# CALR Calreticulin in Macaca fascicularis [Q4R6K8]

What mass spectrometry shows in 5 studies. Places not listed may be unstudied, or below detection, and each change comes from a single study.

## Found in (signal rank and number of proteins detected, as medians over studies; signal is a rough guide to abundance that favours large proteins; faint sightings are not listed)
* liver [no. 140 of 4300 (1 study)]
* cerebral cortex [no. 220 of 5300 (1 study)]
* spinal cord [no. 230 of 5200 (1 study)]
* cerebrospinal fluid [no. 110 of 640 (1 study)]
* sperm [no. 870 of 1500 (1 study)]

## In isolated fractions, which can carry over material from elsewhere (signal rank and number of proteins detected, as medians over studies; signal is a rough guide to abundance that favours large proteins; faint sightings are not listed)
* cerebral cortex, synaptosomes [no. 100 of 7900 (1 study)]